Title: Pcdhb20 – Protocadherin beta 20 in Mus musculus [Q91XZ9]

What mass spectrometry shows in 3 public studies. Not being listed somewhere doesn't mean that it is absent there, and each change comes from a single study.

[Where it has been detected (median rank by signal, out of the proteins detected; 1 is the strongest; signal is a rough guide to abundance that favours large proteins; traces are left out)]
MIN6 cells: rank 4500 of 8300 (1 study)
lung fibroblasts: rank 4800 of 7100 (1 study)

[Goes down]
32 °C vs 37 °C, both in 350 mOsm/l medium — quiescent primary lung fibroblasts from mice, grown to confluence in culture — 1.4-fold (n=2)

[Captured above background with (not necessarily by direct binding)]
anti-IgLON5 antibody-induced IgLON5 cluster proximity labeling vs control IgG labeling — primary hippocampal neurons from wild-type neonatal mice cultured to DIV12, biotinylated by antibody-guided proximity labeling — quantified only in anti-IgLON5 (n=4)